Title: Cation-exchange-extracted dissolved polar metabolites in North Pacific surface seawater

Seawater was collected at 15 m depth in the North Pacific and filtered through 0.2 µm filters. The filtrate was acidified, and its positively charged and zwitterionic small molecules were captured on a strong cation-exchange resin and eluted with ammonia. The extract was analysed by HILIC LC-MS in positive mode.

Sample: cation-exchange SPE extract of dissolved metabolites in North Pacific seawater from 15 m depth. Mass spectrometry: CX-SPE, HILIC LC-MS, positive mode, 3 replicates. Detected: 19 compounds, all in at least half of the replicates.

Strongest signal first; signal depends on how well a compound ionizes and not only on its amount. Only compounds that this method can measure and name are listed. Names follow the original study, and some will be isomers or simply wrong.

Betaine; Dimethylsulfoniopropionate; Trimethylamine N-oxide; Homarine; Trigonelline; Proline; Creatine; Isoleucine; Carnitine; Stachydrine; beta-Alanine; Cytosine; Ectoine; Glutamic acid; Betonicine; Turicine; Sarcosine; Glutamine; CAR 2:0.

Glycine betaine, dimethylsulfoniopropionate (DMSP), trimethylamine N-oxide and homarine lead the list. These are marine osmolytes, most of them made in large amounts by phytoplankton, that enter the dissolved pool on release from cells. Free amino acids give much weaker signals here.